# Zymomonas mobilis ZMO1689 (Dihydroorotase, multifunctional complex type)

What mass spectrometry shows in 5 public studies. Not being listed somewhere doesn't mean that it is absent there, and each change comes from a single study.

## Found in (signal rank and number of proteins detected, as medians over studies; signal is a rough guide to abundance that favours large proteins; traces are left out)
- cultured cells; no. 380 of 1500 (5 studies, 340 to 420)

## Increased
- cellobiose-adapted growth vs glucose growth [extracellular fraction (culture supernatant) of Zymomonas mobilis ZM4 expressing Caulobacter crescentus glycosyl hydrolase GH3]: 1.5-fold (n=3)
- 100% hydrolysate vs minimal medium [Zymomonas mobilis ZM4 cultures grown anaerobically]: 1.5-fold (n=3)
- 0.15 M isobutanol vs untreated minimal medium [Zymomonas mobilis ZM4 cultures grown anaerobically]: 1.7-fold (n=4)